## Caenorhabditis elegans dpy-13 (Cuticle collagen dpy-13)

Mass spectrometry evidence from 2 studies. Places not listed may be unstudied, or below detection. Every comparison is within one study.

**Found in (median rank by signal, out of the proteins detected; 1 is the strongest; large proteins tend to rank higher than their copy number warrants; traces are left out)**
- larva — rank 1300 of 3300 (1 study)
- L4 larva — rank 2300 of 6000 (1 study)

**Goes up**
- whole daf-2(e1370) mutant Caenorhabditis elegans larvae | L3 larvae (exiting dauer) vs dauer larvae | quantified only in L3 larva (n=3)